Helicobacter pylori Ribosome-binding ATPase YchF (ychF) [Q9ZLR2]

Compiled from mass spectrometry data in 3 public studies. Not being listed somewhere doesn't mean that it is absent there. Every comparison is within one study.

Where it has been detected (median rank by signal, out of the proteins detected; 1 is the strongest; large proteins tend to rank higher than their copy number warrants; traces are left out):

• cultured cells  #250 of 1100 (3 studies, 190 to 540)

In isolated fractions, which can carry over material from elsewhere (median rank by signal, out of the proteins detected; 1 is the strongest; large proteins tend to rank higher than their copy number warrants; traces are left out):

• cultured cells, shaving supernatant  #240 of 800 (1 study)

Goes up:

• trypsin shaving vs no trypsin, 20 min, unfixed cells [shaving supernatant of live Helicobacter pylori strain J99 cells]: 1.7× (n=4)
• trypsin shaving vs no trypsin, 30 min, unfixed cells [shaving supernatant of live Helicobacter pylori strain J99 cells]: 2× (n=4)